Schizosaccharomyces pombe Uncharacterized RNA-binding protein C22E12.02 (SPAC22E12.02)

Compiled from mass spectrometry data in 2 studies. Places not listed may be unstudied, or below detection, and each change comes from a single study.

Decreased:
* phosphate-free medium for 8 h vs before starvation, in Schizosaccharomyces pombe whole-cell lysates: 1.8-fold
* phosphate-free medium for 12 h vs before starvation, in Schizosaccharomyces pombe whole-cell lysates: 2-fold
* phosphate-free medium for 24 h vs before starvation, in Schizosaccharomyces pombe whole-cell lysates: 2.1-fold
* phosphate starvation for 12 h vs phosphate-replete medium, in culture medium of Schizosaccharomyces pombe cells grown in defined synthetic medium for 12 h: 2.2-fold (n=3)